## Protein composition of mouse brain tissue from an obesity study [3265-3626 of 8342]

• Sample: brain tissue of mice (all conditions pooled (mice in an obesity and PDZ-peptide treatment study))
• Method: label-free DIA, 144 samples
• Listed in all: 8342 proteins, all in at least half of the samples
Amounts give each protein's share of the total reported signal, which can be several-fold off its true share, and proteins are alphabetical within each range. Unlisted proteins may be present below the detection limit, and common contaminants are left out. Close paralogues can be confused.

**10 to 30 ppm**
• 2310061I04Rik
• 5031439G07Rik
• Aacs
• Abcf3
• Abhd4
• Abhd6
• Abl2
• Abtb2
• Acss2
• Acta1
• Actbl2
• Adat3
• Adgrb1
• Adi1
• Ahnak2
• Aimp2
• Akap10
• Als2
• Anapc4
• Ankfy1
• Ankmy2
• Antkmt
• Ap3b1
• Arhgap5
• Arhgef11
• Arih1
• Atg13
• Atp13a1
• Atp8a2
• B3glct
• Baalc
• Babam1
• Bace1
• Bckdk
• Bloc1s2
• Bmpr2
• Borcs7
• Bpnt2
• C1qtnf4
• Calcoco1
• Camsap1
• Cars2
• Cbr4
• Cbx1
• Ccdc90b
• Ccdc91
• Ccdc92
• Ccny
• Cdc5l
• Cdh4
• Cds1
• Cfap418
• Cfdp1
• Chid1
• Chkb
• Chmp2a
• Chordc1
• Chtop
• Clcn3
• Clic1
• Clip3
• Clns1a
• Cmtr1
• Cnnm2
• Cnr1
• Cog6
• Col1a2
• Commd5
• Coq10a
• Coq8a
• Cox20
• Cpne3
• Cpox
• Csnk1e
• Cyth3
• D3Ertd751e
• D430041D05Rik
• Daam1
• Ddhd1
• Ddx23
• Dgke
• Dgki
• Dgkz
• Dhx30
• Dnajb14
• Dnajc13
• Dnajc3
• Doc2a
• Dpp7
• Drg1
• Dzank1
• Ebp
• Edil3
• Eef1e1
• Efl1
• Efr3a
• Eif1
• Eif2b4
• Elmod1
• Emc3
• Eml4
• Enpp5
• Eny2
• Eps8
• Evl
• Fads2
• Fbxl15
• Fkbp1b
• Frrs1l
• Gdpd5
• Get4
• Ggt1
• Gjc3
• Glyr1
• Gm21992
• Gna12
• Gnal
• Gpt2
• Grin2b
• Grip2
• Gsdme
• Gtpbp1
• Hapln3
• Hcn1
• Hdac6
• Hddc2
• Hectd1
• Hectd3
• Hkdc1
• Hmbs
• Hmgn5
• Hnrnpdl
• Hnrnpul1
• Hscb
• Hspa13
• Htatsf1
• Iah1
• Icam5
• Ik
• Ilvbl
• Inf2
• Insr
• Ints4
• Isg15
• Itgb8
• Itpk1
• Itpkb
• Jpt1
• Jup
• Katnb1
• Kcnd3
• Kifap3
• Kpna1
• Kyat1
• Lama2
• Ldah
• Lrba
• Lrrc4b
• Lrrc7
• Lsm14a
• Lsm2
• Lsm4
• Luc7l
• Luc7l2
• Lypd1
• Lyplal1
• M6pr
• Map2k7
• Map3k4
• Mast1
• Mb21d2
• Mbnl2
• Mcee
• Meak7
• Memo1
• Mia3
• Micos10
• Miga2
• Mindy2
• Mlf1
• Mphosph6
• Mrpl15
• Mrpl17
• Mrpl22
• Mrpl28
• Mrpl38
• Mrpl39
• Mrpl43
• Mrpl49
• Mrps24
• Mrps28
• Mrps31
• Mrps5
• Msrb2
• Mta2
• Myadm
• Mycbp
• Myo1c
• Naa35
• Naaa
• Naprt
• Ncbp1
• Ncoa7
• Ndufaf5
• Nlrx1
• Nova2
• Npl
• Npy
• Nsmf
• Nt5c3a
• Ntrk2
• Numb
• Nup155
• Nup188
• Nup205
• Olfm3
• Osbpl10
• Osbpl8
• Otud6b
• Papss1
• Pcdh7
• Pde4b
• Pde4d
• Pdlim1
• Pds5b
• Pdzd8
• Pgap1
• Pgm2
• Phldb1
• Pianp
• Plcb3
• Plcd1
• Plekha6
• Plin4
• Pllp
• Pnck
• Pnn
• Poglut1
• Poldip2
• Pon2
• Ppcs
• Ppie
• Ppp6r1
• Prex1
• Prpf6
• Ptgr1
• Ptpmt1
• Ptpre
• Pycr1
• Pym1
• Q8K207 – Uncharacterized protein C1orf21 homolog
• Q9CPS8 – Small membrane A-kinase anchor protein
• Q9D9H8 – Mitochondrial protein C2orf69 homolog
• Rab11fip2
• Rab15
• Rapgef6
• Rasgrf2
• Rbfox3
• Rbl2
• Rbsn
• Rer1
• Rgs8
• Rhbdd2
• Rimbp2
• Rims2
• Rnf11
• Rnf141
• Rpl22l1
• Rps29
• Rundc3a
• Rwdd4
• Sart3
• Scamp4
• Scn4b
• Scn8a
• Scrib
• Sema4a
• Sema7a
• Serinc1
• Serpinb1b
• Serpinc1
• Sez6l
• Sf3a1
• Sf3b5
• Sh3pxd2b
• Shisa7
• Slc12a1
• Slc25a27
• Slc25a42
• Slc29a2
• Slc6a7
• Smarce1
• Smc3
• Smcr8
• Snrpb2
• Snrpc
• Snx17
• Spg7
• Spon1
• Spryd4
• Sqstm1
• Srp14
• Srp72
• Sspn
• Stat1
• Stat5a
• Sugp2
• Suox
• Supt16h
• Syt6
• Tac3
• Tamm41
• Taok1
• Taok3
• Tax1bp1
• Tia1
• Timm10b
• Timm17b
• Tinagl1
• Tk2
• Tmed7
• Tmem160
• Tmem256
• Tmem38a
• Tnpo3
• Tor1aip1
• Tp53bp1
• Tph2
• Tpm2
• Trappc14
• Trappc8
• Trh
• Trim33
• Trpv2
• Tspyl4
• Ttc19
• Ttc38
• Ttc39c
• Ttyh3
• Tusc3
• Txndc9
• U2surp
• Ube2q1
• Ube2z
• Uprt
• Usp10
• Usp47
• Vps37c
• Vwa3b
• Washc5
• Wdr11
• Wdr45
• Wipi2
• Wrnip1
• Xpot
• Ylpm1
• Zc3h15
• Zfyve27
• Znf512
• Znrd2
• Zwint
• Zyx